== FKBP11 – Peptidyl-prolyl cis-trans isomerase FKBP11 in Bos taurus [Q2YDL5] ==

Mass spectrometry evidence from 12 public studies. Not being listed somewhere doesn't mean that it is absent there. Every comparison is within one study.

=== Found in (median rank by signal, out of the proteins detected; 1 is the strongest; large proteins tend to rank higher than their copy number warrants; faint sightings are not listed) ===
* anterior pituitary  rank 580 of 3800 (1 study)
* testis  rank 860 of 4400 (1 study)
* endometrial epithelial cells  rank 570 of 1700 (1 study)
* granulosa cells  rank 920 of 4100 (1 study)
* MDBK cells (Bos taurus with Caprine alphaherpesvirus 1)  rank 990 of 3100 (1 study)
* MDBK cells  rank 1200 of 3100 (1 study)
* cumulus cells  rank 1000 of 2100 (1 study)
* corpus luteum  rank 1000 of 1700 (1 study)
* rumen epithelium  rank 2000 of 3000 (1 study)
* arcuate nucleus  rank 2600 of 4300 (1 study)
* kidney  rank 3100 of 5200 (1 study)
* myoblasts  rank 3000 of 4800 (1 study)

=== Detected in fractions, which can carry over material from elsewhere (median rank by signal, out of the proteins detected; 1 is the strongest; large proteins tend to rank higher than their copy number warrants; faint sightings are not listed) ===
* liver, membranes  rank 240 of 1000 (1 study)

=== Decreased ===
* corpus luteum of German Fleckvieh dairy cows | estrous cycle day 8-12 vs day 5-7 | 2.2x (n=8)